== Pseudomonas aeruginosa cioB CioB, cyanide insensitive terminal oxidase ==

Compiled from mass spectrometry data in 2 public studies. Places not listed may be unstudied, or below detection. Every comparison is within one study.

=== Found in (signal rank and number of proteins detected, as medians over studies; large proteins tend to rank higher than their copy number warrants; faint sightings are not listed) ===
- cultured cells (Pseudomonas aeruginosa with Pseudomonas phage WCHPA-P1)  no. 2300 of 3400 (1 study)

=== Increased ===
- 24 h carbon starvation (after nitrogen starvation) vs 48 h nitrogen starvation [Pseudomonas aeruginosa UCBPP-PA14 cells in MOPS minimal medium]: 2.1x (n=4)

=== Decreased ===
- nutrient-replete growth vs 48 h nitrogen starvation [Pseudomonas aeruginosa UCBPP-PA14 cells in MOPS minimal medium]: 4.2x (n=4)